Title: CHLRE_01g056331v5 (DJ-1/PfpI domain-containing protein) in Chlamydomonas reinhardtii

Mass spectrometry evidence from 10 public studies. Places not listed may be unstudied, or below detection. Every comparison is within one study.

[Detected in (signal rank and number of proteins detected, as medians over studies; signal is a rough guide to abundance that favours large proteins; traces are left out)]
* cultured cells | #1400 of 2800 (9 studies, middle half 1300 to 1800)

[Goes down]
* Chlamydomonas reinhardtii cells grown photoautotrophically in TP medium (strains CC-124, CC-125 and CC-4375 IFT46::YFP); high light for 24 h vs normal light: 2.9x (n=12)

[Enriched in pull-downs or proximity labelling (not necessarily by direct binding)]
* anti-HA pull-downs of plastid ribosomes (uL5c-HA) from Chlamydomonas reinhardtii CC-1690 cells vs anti-HA pull-downs from Chlamydomonas reinhardtii CC-1690 cells without HA-tagged protein; uL5c-HA pull-down vs untagged control, both after 180 min at 40 °C: quantified only in L5-HA 180 min heat (n=3)